== RNY1 – Note:Similar to RNY1 Ribonuclease T2-like (Yarrowia lipolytica (strain CLIB 122 / E 150)) in Yarrowia lipolytica ==

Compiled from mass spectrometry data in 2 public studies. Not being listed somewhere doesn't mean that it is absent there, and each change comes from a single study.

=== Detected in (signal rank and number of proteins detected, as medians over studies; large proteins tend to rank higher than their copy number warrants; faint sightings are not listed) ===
* cultured cells | #1700 of 4300 (2 studies, 740 to 2700)

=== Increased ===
* Yarrowia lipolytica W29 cells in a time-course culture | 29 h vs 8 h | 1.5-fold (n=2)
* Yarrowia lipolytica W29 cells in a time-course culture | 50 h vs 8 h | 1.9-fold (n=3)